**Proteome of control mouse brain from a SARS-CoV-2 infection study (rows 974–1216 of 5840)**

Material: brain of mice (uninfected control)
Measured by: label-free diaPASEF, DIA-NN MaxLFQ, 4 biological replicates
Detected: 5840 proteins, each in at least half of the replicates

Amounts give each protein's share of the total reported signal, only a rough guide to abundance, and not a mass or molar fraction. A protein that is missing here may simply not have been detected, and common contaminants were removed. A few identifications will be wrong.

Ubiquinone biosynthesis protein COQ9, mitochondrial (Coq9): 180 ppm; Protein kinase C alpha type (Prkca): 180 ppm; Far upstream element-binding protein 1 (Fubp1): 180 ppm; Synaptosomal-associated protein 47 (Snap47): 180 ppm; Flotillin-1 (Flot1): 180 ppm; (E3-independent) E2 ubiquitin-conjugating enzyme UBE2O (Ube2o): 180 ppm; Cadherin-2 (Cdh2): 180 ppm; Small nuclear ribonucleoprotein G (Snrpg): 180 ppm; Carboxypeptidase E (Cpe): 180 ppm; Succinyl-CoA:3-ketoacid coenzyme A transferase 1, mitochondrial (Oxct1): 180 ppm; Fibroblast growth factor 12 (Fgf12): 180 ppm; Calcium-binding protein 39 (Cab39): 180 ppm; Sodium- and chloride-dependent GABA transporter 1 (Slc6a1): 180 ppm; Peptidyl-prolyl cis-trans isomerase FKBP1A (Fkbp1a): 180 ppm; Mitogen-activated protein kinase 3 (Mapk3): 180 ppm; Trafficking protein particle complex subunit 3 (Trappc3): 180 ppm; Dual specificity protein phosphatase 3 (Dusp3): 180 ppm; Ornithine aminotransferase, mitochondrial (Oat): 180 ppm; RNA-binding motif protein, X chromosome (Rbmx): 180 ppm; Electron transfer flavoprotein-ubiquinone oxidoreductase, mitochondrial (Etfdh): 180 ppm; TIP41-like protein (Tiprl): 180 ppm; 3-hydroxyacyl-CoA dehydrogenase type-2 (Hsd17b10): 180 ppm; Disks large homolog 3 (Dlg3): 180 ppm; Ras-related protein Rab-18 (Rab18): 180 ppm.
ATP-binding cassette sub-family D member 3 (Abcd3): 180 ppm; NADP-dependent malic enzyme (Me1): 180 ppm; Elongation factor 1-beta (Eef1b): 180 ppm; F-box/LRR-repeat protein 16 (Fbxl16): 180 ppm; FXYD domain-containing ion transport regulator 6 (Fxyd6): 180 ppm; Protein disulfide-isomerase A6 (Pdia6): 180 ppm; 26S proteasome non-ATPase regulatory subunit 1 (Psmd1): 180 ppm; Melanoma-associated antigen E1 (Magee1): 180 ppm; Pyrroline-5-carboxylate reductase 3 (Pycr3): 180 ppm; Rho-associated protein kinase 2 (Rock2): 180 ppm; Enoyl-CoA hydratase, mitochondrial (Echs1): 180 ppm; Galectin-related protein (Lgalsl): 180 ppm; Myotubularin-related protein 5 (Sbf1): 180 ppm; Nucleophosmin (Npm1): 180 ppm; NADH dehydrogenase [ubiquinone] 1 alpha subcomplex subunit 5 (Ndufa5): 180 ppm; Ras-related protein Rab-5C (Rab5c): 180 ppm; Gamma-aminobutyric acid receptor subunit gamma-2 (Gabrg2): 170 ppm; Small ribosomal subunit protein uS9 (Rps16): 170 ppm; 3-mercaptopyruvate sulfurtransferase (Mpst): 170 ppm; Protein Hook homolog 1 (Hook1): 170 ppm; Plastin-3 (Pls3): 170 ppm; Twinfilin-2 (Twf2): 170 ppm; 26S proteasome non-ATPase regulatory subunit 8 (Psmd8): 170 ppm; Acyl-coenzyme A thioesterase 1 (Acot1/Acot2): 170 ppm.
Reticulon-4 receptor (Rtn4r): 170 ppm; Serine/threonine-protein phosphatase PP1-beta catalytic subunit (Ppp1cb): 170 ppm; Cyclin-Y (Ccny): 170 ppm; Pregnancy zone protein (Pzp): 170 ppm; Aspartyl aminopeptidase (Dnpep): 170 ppm; Metabotropic glycine receptor (Gpr158): 170 ppm; Leukotriene A-4 hydrolase (Lta4h): 170 ppm; 3-ketoacyl-CoA thiolase A, peroxisomal (Acaa1a): 170 ppm; EH domain-containing protein 1 (Ehd1): 170 ppm; Unconventional myosin-XVIIIa (Myo18a): 170 ppm; Ezrin (Ezr): 170 ppm; 26S proteasome non-ATPase regulatory subunit 13 (Psmd13): 170 ppm; Glutamate receptor ionotropic, NMDA 2B (Grin2b): 170 ppm; Hyaluronan and proteoglycan link protein 4 (Hapln4): 170 ppm; Adenine phosphoribosyltransferase (Aprt): 170 ppm; PRA1 family protein 3 (Arl6ip5): 170 ppm; Liprin-alpha-3 (Ppfia3): 170 ppm; FAD synthase (Flad1): 170 ppm; Chymosin (Cym): 170 ppm; Staphylococcal nuclease domain-containing protein 1 (Snd1): 170 ppm; Cathepsin D (Ctsd): 170 ppm; Glutamate receptor 2 (Gria2): 170 ppm; Ras-related protein Rap-2b (Rap2b): 170 ppm; Stomatin-like protein 2, mitochondrial (Stoml2): 170 ppm.
Ras-related protein Rab-3C (Rab3c): 170 ppm; Phosphofurin acidic cluster sorting protein 1 (Pacs1): 170 ppm; Nebulin (Neb): 170 ppm; Acyl-coenzyme A thioesterase 13 (Acot13): 170 ppm; Propionyl-CoA carboxylase alpha chain, mitochondrial (Pcca): 170 ppm; AP-1 complex subunit gamma-1 (Ap1g1): 170 ppm; CD9 antigen (Cd9): 170 ppm; Myosin regulatory light chain 12B (Myl12b/Myl9): 170 ppm; Guanine nucleotide-binding protein-like 1 (Gnl1): 170 ppm; Large ribosomal subunit protein uL24 (Rpl26): 170 ppm; Calcium/calmodulin-dependent protein kinase type 1D (Camk1d): 160 ppm; COP9 signalosome complex subunit 2 (Cops2): 160 ppm; Leucine-rich PPR motif-containing protein, mitochondrial (Lrpprc): 160 ppm; Peflin (Pef1): 160 ppm; Calcium/calmodulin-dependent protein kinase type II subunit delta (Camk2d): 160 ppm; Transcription factor BTF3 homolog 4 (Btf3l4): 160 ppm; ATPase GET3 (Get3): 160 ppm; [Pyruvate dehydrogenase (acetyl-transferring)] kinase isozyme 2, mitochondrial (Pdk2): 160 ppm; Dual specificity calcium/calmodulin-dependent 3',5'-cyclic nucleotide phosphodiesterase 1B (Pde1b): 160 ppm; Peroxiredoxin-like 2A (Prxl2a): 160 ppm; NADH dehydrogenase [ubiquinone] iron-sulfur protein 5 (Ndufs5): 160 ppm; Sorbin and SH3 domain-containing protein 2 (Sorbs2): 160 ppm; Protein BRICK1 (Brk1): 160 ppm; Vacuolar protein sorting-associated protein 26B (Vps26b): 160 ppm.
Myosin-9 (Myh9): 160 ppm; Importin-5 (Ipo5): 160 ppm; SH3 and multiple ankyrin repeat domains protein 2 (Shank2): 160 ppm; Small ribosomal subunit protein uS7 (Rps5): 160 ppm; Na(+)/H(+) exchange regulatory cofactor NHE-RF1 (Nherf1): 160 ppm; Neurabin-2 (Ppp1r9b): 160 ppm; Proteasome subunit alpha type-7 (Psma7): 160 ppm; 5'-nucleotidase domain-containing protein 3 (Nt5dc3): 160 ppm; Barrier-to-autointegration factor (Banf1): 160 ppm; Large ribosomal subunit protein eL20 (Rpl18a): 160 ppm; Large ribosomal subunit protein uL3 (Rpl3): 160 ppm; Calpain small subunit 1 (Capns1): 160 ppm; Vacuolar protein sorting-associated protein 45 (Vps45): 160 ppm; NIF3-like protein 1 (Nif3l1): 160 ppm; Importin-7 (Ipo7): 160 ppm; Lamin-B1 (Lmnb1): 160 ppm; Proteasome activator complex subunit 1 (Psme1): 160 ppm; Dolichyl-diphosphooligosaccharide--protein glycosyltransferase 48 kDa subunit (Ddost): 160 ppm; 26S proteasome non-ATPase regulatory subunit 11 (Psmd11): 160 ppm; SH3 and multiple ankyrin repeat domains protein 1 (Shank1): 160 ppm; Non-POU domain-containing octamer-binding protein (Nono): 160 ppm; Dual specificity mitogen-activated protein kinase kinase 4 (Map2k4): 160 ppm; Twinfilin-1 (Twf1): 160 ppm; TFG protein (Tfg): 160 ppm.
SUMO-conjugating enzyme UBC9 (Ube2i): 160 ppm; Vigilin (Hdlbp): 160 ppm; Core histone macro-H2A.1 (Macroh2a1): 160 ppm; Protein piccolo (Pclo): 160 ppm; Rab-like protein 3 (Rabl3): 160 ppm; Dynein light chain roadblock-type 1 (Dynlrb1): 160 ppm; Peptidyl-prolyl cis-trans isomerase FKBP4 (Fkbp4): 160 ppm; Mitochondrial import inner membrane translocase subunit Tim9 (Timm9): 160 ppm; Serine/arginine-rich splicing factor 2 (Srsf2): 160 ppm; Large ribosomal subunit protein uL23 (Rpl23a): 160 ppm; Asparagine--tRNA ligase, cytoplasmic (Nars1): 160 ppm; Transmembrane protein 163 (Tmem163): 160 ppm; Hyaluronan and proteoglycan link protein 2 (Hapln2): 160 ppm; Protein rogdi homolog (Rogdi): 160 ppm; Tyrosine-protein phosphatase non-receptor type 11 (Ptpn11): 160 ppm; DNA damage-binding protein 1 (Ddb1): 160 ppm; Ras-related protein Rab-21 (Rab21): 160 ppm; Dual specificity calcium/calmodulin-dependent 3',5'-cyclic nucleotide phosphodiesterase 1A (Pde1a): 150 ppm; ATPase family AAA domain-containing protein 3A (Atad3a): 150 ppm; ARF GTPase-activating protein GIT1 (Git1): 150 ppm; COP9 signalosome complex subunit 6 (Cops6): 150 ppm; ADP-ribosylation factor-like protein 3 (Arl3): 150 ppm; NADH dehydrogenase [ubiquinone] 1 beta subcomplex subunit 3 (Ndufb3): 150 ppm; Succinate dehydrogenase cytochrome b560 subunit, mitochondrial (Sdhc): 150 ppm.
Large ribosomal subunit protein eL19 (Rpl19): 150 ppm; Arf-GAP with GTPase, ANK repeat and PH domain-containing protein 2 (Agap2): 150 ppm; Membrane-associated phosphatidylinositol transfer protein 2 (Pitpnm2): 150 ppm; DnaJ homolog subfamily C member 11 (Dnajc11): 150 ppm; GDNF family receptor alpha-2 (Gfra2): 150 ppm; Vinculin (Vcl): 150 ppm; Calpain-5 (Capn5): 150 ppm; Protein transport protein Sec23A (Sec23a): 150 ppm; Mitofusin-2 (Mfn2): 150 ppm; Mitochondrial fission process protein 1 (Mtfp1): 150 ppm; Focal adhesion kinase 1 (Ptk2): 150 ppm; BTB/POZ domain-containing protein KCTD16 (Kctd16): 150 ppm; Ras GTPase-activating protein-binding protein 2 (G3bp2): 150 ppm; Hydroxyacyl-coenzyme A dehydrogenase, mitochondrial (Hadh): 150 ppm; Hsc70-interacting protein (St13): 150 ppm; Hypoxia up-regulated protein 1 (Hyou1): 150 ppm; Inositol-trisphosphate 3-kinase A (Itpka): 150 ppm; Small ribosomal subunit protein eS6 (Rps6): 150 ppm; UV excision repair protein RAD23 homolog A (Rad23a/Rad23b): 150 ppm; Kelch repeat and BTB domain-containing protein 11 (Kbtbd11): 150 ppm; GTP-binding protein Rheb (Rheb): 150 ppm; Histidine--tRNA ligase, cytoplasmic (Hars1): 150 ppm; SPARC-like protein 1 (Sparcl1): 150 ppm; Protein kinase C epsilon type (Prkce): 150 ppm.
Mitochondrial import receptor subunit TOM22 homolog (Tomm22): 150 ppm; Large ribosomal subunit protein uL6 (Rpl9): 150 ppm; Cullin-3 (Cul3): 150 ppm; Proteasome subunit alpha type-3 (Psma3): 150 ppm; Phosphatidylinositol 4-kinase alpha (Pi4ka): 150 ppm; Active breakpoint cluster region-related protein (Abr): 150 ppm; cGMP-dependent 3',5'-cyclic phosphodiesterase (Pde2a): 150 ppm; Drebrin-like protein (Dbnl): 150 ppm; Myosin-14 (Myh14): 150 ppm; Proteasome subunit beta type-4 (Psmb4): 150 ppm; Heterogeneous nuclear ribonucleoprotein L-like (Hnrnpll): 150 ppm; Neutral alpha-glucosidase AB (Ganab): 150 ppm; Metabotropic glutamate receptor 3 (Grm3): 150 ppm; Striatin-4 (Strn4): 150 ppm; Aquaporin-4 (Aqp4): 150 ppm; Rho GTPase-activating protein 1 (Arhgap1): 150 ppm; UDP-N-acetylglucosamine--peptide N-acetylglucosaminyltransferase 110 kDa subunit (Ogt): 150 ppm; Small ribosomal subunit protein eS1 (Rps3a): 150 ppm; Mitochondrial fission 1 protein (Fis1): 150 ppm; 26S proteasome non-ATPase regulatory subunit 7 (Psmd7): 150 ppm; SH3-containing GRB2-like protein 3-interacting protein 1 (Sgip1): 150 ppm; ATP synthase F(0) complex subunit k, mitochondrial (Atp5mk): 150 ppm; Synaptobrevin homolog YKT6 (Ykt6): 150 ppm; Translin (Tsn): 150 ppm.
Ubiquilin-2 (Ubqln2): 150 ppm; Ankyrin-3 (Ank3): 150 ppm; CAP-Gly domain-containing linker protein 2 (Clip2): 150 ppm; NADH dehydrogenase [ubiquinone] 1 beta subcomplex subunit 9 (Ndufb9): 150 ppm; Sphingomyelin phosphodiesterase 3 (Smpd3): 150 ppm; Sodium channel protein type 2 subunit alpha (Scn2a): 150 ppm; Proteasome subunit beta type-6 (Psmb6): 150 ppm; COP9 signalosome complex subunit 4 (Cops4): 140 ppm; Transmembrane emp24 domain-containing protein 9 (Tmed9): 140 ppm; Tubulin alpha-8 chain (Tuba8): 140 ppm; Ubiquitin carboxyl-terminal hydrolase 14 (Usp14): 140 ppm; Histamine N-methyltransferase (Hnmt): 140 ppm; Protein phosphatase 1H (Ppm1h): 140 ppm; ATP-dependent RNA helicase DDX3X (Ddx3x): 140 ppm; Ermin (Ermn): 140 ppm; Voltage-dependent R-type calcium channel subunit alpha-1E (Cacna1e): 140 ppm; 6-phosphogluconolactonase (Pgls): 140 ppm; Eukaryotic translation initiation factor 4H (Eif4h): 140 ppm; ELAV-like protein 1 (Elavl1): 140 ppm; Amine oxidase [flavin-containing] B (Maob): 140 ppm; Catenin delta-1 (Ctnnd1): 140 ppm; Protein unc-13 homolog A (Unc13a): 140 ppm; BRI3-binding protein (Bri3bp): 140 ppm; RAS protein activator like-3 (Rasal3): 140 ppm.
Spectrin beta chain, erythrocytic (Sptb): 140 ppm; Serine/arginine-rich splicing factor 10 (Srsf10): 140 ppm; Probable ATP-dependent RNA helicase DDX17 (Ddx17): 140 ppm; Serine/arginine-rich splicing factor 5 (Srsf5): 140 ppm; Prolow-density lipoprotein receptor-related protein 1 (Lrp1): 140 ppm; Ubiquitin carboxyl-terminal hydrolase 9X (Usp9x): 140 ppm; Large ribosomal subunit protein uL29 (Rpl35): 140 ppm; Very-long-chain enoyl-CoA reductase (Tecr): 140 ppm; Ubiquilin-1 (Ubqln1): 140 ppm; Serine/threonine-protein phosphatase 2A 56 kDa regulatory subunit gamma isoform (Ppp2r5c): 140 ppm; Sterol carrier protein 2 (Scp2): 140 ppm; GTP-binding protein Di-Ras1 (Diras1): 140 ppm; Guanine nucleotide-binding protein G(I)/G(S)/G(O) subunit gamma-2 (Gng2): 140 ppm; Cytoplasmic dynein 1 intermediate chain 2 (Dync1i2): 140 ppm; Heterogeneous nuclear ribonucleoprotein R (Hnrnpr): 140 ppm; Arf-GAP with SH3 domain, ANK repeat and PH domain-containing protein 1 (Asap1): 140 ppm; Protein FAM98B (Fam98b): 140 ppm; RNA-binding protein 39 (Rbm39): 140 ppm; SLIT-ROBO Rho GTPase-activating protein 3 (Srgap3): 140 ppm; ERC protein 2 (Erc2): 140 ppm; Synaptic vesicle membrane protein VAT-1 homolog (Vat1): 140 ppm; Geranylgeranyl transferase type-2 subunit alpha (Rabggta): 140 ppm; Rho GTPase-activating protein 32 (Arhgap32): 140 ppm; Transmembrane emp24 domain-containing protein 10 (Tmed10): 140 ppm.
Contactin-2 (Cntn2): 140 ppm; Aminopeptidase B (Rnpep): 140 ppm; Sorting nexin-3 (Snx3): 140 ppm.